Title: Canis lupus C8A Complement C8 alpha chain

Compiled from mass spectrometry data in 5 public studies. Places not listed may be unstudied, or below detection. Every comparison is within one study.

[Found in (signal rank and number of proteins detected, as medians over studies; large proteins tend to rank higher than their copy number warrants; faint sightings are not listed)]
blood plasma [rank 100 of 220 (1 study)]
cerebrospinal fluid [rank 320 of 1000 (1 study)]
mammary tumor [rank 930 of 2000 (1 study)]

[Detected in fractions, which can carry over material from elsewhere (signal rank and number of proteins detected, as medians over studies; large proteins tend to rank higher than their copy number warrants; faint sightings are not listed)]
blood serum, depleted of abundant proteins [rank 73 of 370 (1 study)]
cerebrospinal fluid, SEC fraction 5 [rank 180 of 1200 (1 study)]
cerebrospinal fluid, SEC fraction 4 [rank 220 of 1100 (1 study)]
cerebrospinal fluid, extracellular vesicles [rank 310 of 1300 (1 study)]

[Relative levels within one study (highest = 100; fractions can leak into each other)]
fractions of cerebrospinal fluid: SEC fraction 5 100, SEC fraction 4 84, extracellular vesicles 57, whole 31, down to depleted of abundant proteins 30

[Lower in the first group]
complicated babesiosis vs healthy, in serum of domestic dogs: 1.3× (n=14)